**PE 17:0**

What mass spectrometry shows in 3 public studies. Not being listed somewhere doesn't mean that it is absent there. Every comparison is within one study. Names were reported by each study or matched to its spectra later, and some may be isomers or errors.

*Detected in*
* sciatic nerve (Mus musculus): 2 studies
* blood plasma (Homo sapiens): 1 study
* dorsal root ganglion (Mus musculus): 1 study
* blood plasma (Mus musculus): 1 study